# Primary metabolites detected in shoots of juvenile maize (Zea mays) plants

Whole shoots were cut from 17-day-old maize plants of many inbred lines, along with some landraces and wild relatives, grown together in a greenhouse. They were frozen in liquid nitrogen at midday. Polar metabolites were extracted and analysed by gas chromatography–mass spectrometry after chemical derivatization. This method favours small primary metabolites such as sugars, amino acids and organic acids.

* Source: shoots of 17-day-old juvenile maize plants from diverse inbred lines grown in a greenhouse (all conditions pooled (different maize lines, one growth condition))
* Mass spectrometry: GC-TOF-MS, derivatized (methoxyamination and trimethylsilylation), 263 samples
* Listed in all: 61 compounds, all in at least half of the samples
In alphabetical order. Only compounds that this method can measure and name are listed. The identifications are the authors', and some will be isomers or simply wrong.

{"metabolite": "2-Oxoglutaric acid", "seen_in": "263/263"}
{"metabolite": "3-Phosphoglyceric acid", "seen_in": "263/263"}
{"metabolite": "Adenosine", "seen_in": "263/263"}
{"metabolite": "Allantoin", "seen_in": "262/263"}
{"metabolite": "Allose", "seen_in": "260/263"}
{"metabolite": "alpha-Tocopherol", "seen_in": "232/263"}
{"metabolite": "Asparagine", "seen_in": "263/263"}
{"metabolite": "Aspartic acid", "seen_in": "261/263"}
{"metabolite": "beta-Alanine", "seen_in": "263/263"}
{"metabolite": "beta-Cyanoalanine", "seen_in": "263/263"}
{"metabolite": "Caffeic acid", "seen_in": "258/263"}
{"metabolite": "Caftaric acid", "seen_in": "240/263"}
{"metabolite": "Chlorogenic acid", "seen_in": "263/263"}
{"metabolite": "cis-p-Coumaric acid", "seen_in": "262/263"}
{"metabolite": "Citric acid", "seen_in": "260/263"}
{"metabolite": "Citrulline", "seen_in": "263/263"}
{"metabolite": "Dehydroascorbic acid", "seen_in": "262/263"}
{"metabolite": "Ethanolamine", "seen_in": "256/263"}
{"metabolite": "Fructose", "seen_in": "262/263"}
{"metabolite": "Fumaric acid", "seen_in": "263/263"}
{"metabolite": "GABA", "seen_in": "263/263"}
{"metabolite": "Galactaric acid", "seen_in": "259/263"}
{"metabolite": "Galactinol", "seen_in": "263/263"}
{"metabolite": "Galactonic acid", "seen_in": "261/263"}
{"metabolite": "Glucaric acid", "seen_in": "257/263"}
{"metabolite": "Glucose 6-phosphate", "seen_in": "263/263"}
{"metabolite": "Glutamic acid", "seen_in": "255/263"}
{"metabolite": "Glutamine", "seen_in": "261/263"}
{"metabolite": "Glyceric acid", "seen_in": "263/263"}
{"metabolite": "Glycerol 3-phosphate", "seen_in": "263/263"}
{"metabolite": "Glycine", "seen_in": "263/263"}
{"metabolite": "Homoserine", "seen_in": "262/263"}
{"metabolite": "Isoleucine", "seen_in": "258/263"}
{"metabolite": "Leucine", "seen_in": "261/263"}
{"metabolite": "Linoleic acid", "seen_in": "245/263"}
{"metabolite": "Lysine", "seen_in": "262/263"}
{"metabolite": "Maleic acid", "seen_in": "259/263"}
{"metabolite": "Malic acid", "seen_in": "261/263"}
{"metabolite": "Maltose", "seen_in": "263/263"}
{"metabolite": "myo-Inositol", "seen_in": "262/263"}
{"metabolite": "Nicotinic acid", "seen_in": "246/263"}
{"metabolite": "Ornithine", "seen_in": "263/263"}
{"metabolite": "Oxalic acid", "seen_in": "258/263"}
{"metabolite": "Phenethylamine", "seen_in": "262/263"}
{"metabolite": "Pyruvic acid", "seen_in": "263/263"}
{"metabolite": "Quinic acid", "seen_in": "258/263"}
{"metabolite": "Raffinose", "seen_in": "263/263"}
{"metabolite": "Serine", "seen_in": "262/263"}
{"metabolite": "Shikimic acid", "seen_in": "262/263"}
{"metabolite": "Sinapic acid", "seen_in": "261/263"}
{"metabolite": "Sitosterol", "seen_in": "210/263"}
{"metabolite": "Stigmasterol", "seen_in": "204/263"}
{"metabolite": "Sucrose", "seen_in": "263/263"}
{"metabolite": "Threonic acid", "seen_in": "263/263"}
{"metabolite": "Threonine", "seen_in": "262/263"}
{"metabolite": "trans-4-Hydroxyproline", "seen_in": "262/263"}
{"metabolite": "trans-Aconitic acid", "seen_in": "261/263"}
{"metabolite": "Turanose", "seen_in": "246/263"}
{"metabolite": "Tyrosine", "seen_in": "263/263"}
{"metabolite": "Valine", "seen_in": "262/263"}
{"metabolite": "Xylitol", "seen_in": "188/263"}

The detected compounds span central metabolism, including TCA-cycle acids (citric, 2-oxoglutaric, fumaric and malic acid), glycolytic intermediates (3-phosphoglyceric acid, glucose 6-phosphate, pyruvic acid) and a range of amino acids. trans-Aconitic acid stands out because grasses such as maize are known to accumulate it. Phenylpropanoids like caffeic, chlorogenic and sinapic acid are also present, as are the raffinose-pathway sugars galactinol and raffinose.